# Pseudomonas putida PP_2006 – Protein OrfX2/OrfX3/P47 domain-containing protein [Q88LC9]

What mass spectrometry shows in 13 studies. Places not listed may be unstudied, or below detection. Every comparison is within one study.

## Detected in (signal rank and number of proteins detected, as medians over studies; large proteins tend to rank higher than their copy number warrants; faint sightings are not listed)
  cultured cells  #360 of 2000 (13 studies, middle half 250 to 740)

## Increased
  fleQ deletion vs parent strain [engineered Pseudomonas putida KT2440 strain 2162 cells]: 3.3x (n=4)
  24 h vs 8 h in deepwell plates [Pseudomonas putida KT2440 engineered strain 2595]: 8.7x (n=3)
  48 h vs 8 h in deepwell plates [Pseudomonas putida KT2440 engineered strain 2595]: 7.5x (n=3)
  24 h vs 8 h in tubes [Pseudomonas putida KT2440 engineered strain 2595]: 8.5x (n=3)
  48 h vs 8 h in tubes [Pseudomonas putida KT2440 engineered strain 2595]: 7.2x (n=3)
  CRISPRi of PP_0812, PP_0815 vs control strain [Pseudomonas putida KT2440 isoprenol-producing CRISPRi strains]: 3.1x (n=3)
  CRISPRi of PP_0812, PP_1769 vs control strain [Pseudomonas putida KT2440 isoprenol-producing CRISPRi strains]: 5.6x (n=3)
  CRISPRi of PP_0813, PP_0814, PP_1769 vs control strain [Pseudomonas putida KT2440 isoprenol-producing CRISPRi strains]: 6x (n=3)
  CRISPRi of PP_0813, PP_0815, PP_1317 vs control strain [Pseudomonas putida KT2440 isoprenol-producing CRISPRi strains]: 6.4x (n=3)
  CRISPRi PP_0368+PP_0751+PP_0812+PP_0815 vs control strain [Pseudomonas putida KT2440 CRISPRi strains engineered for isoprenol production]: 20x (n=3)
  CRISPRi PP_0368+PP_0812+PP_0813+PP_0815 vs control strain [Pseudomonas putida KT2440 CRISPRi strains engineered for isoprenol production]: 20x (n=3)
  CRISPRi PP_0368+PP_0812+PP_0814 vs control strain [Pseudomonas putida KT2440 CRISPRi strains engineered for isoprenol production]: 5.2x (n=3)
  CRISPRi PP_0368+PP_0812+PP_0815+PP_2136 vs control strain [Pseudomonas putida KT2440 CRISPRi strains engineered for isoprenol production]: 16x (n=3); this study has 6 more such comparisons

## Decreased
  gacA deletion vs parent strain [engineered Pseudomonas putida KT2440 strain 2162 cells]: quantified only in parent 2162 (n=4)
  L-malate added to D-alanine vs D-alanine alone [engineered Pseudomonas putida KT2440 strain grown in M9 minimal medium]: quantified only in alanine (n=3)
  30 mM NaF vs no NaF in PP_3125 deletion [Pseudomonas putida KT2440 cells in early exponential growth]: 1.9x (n=3)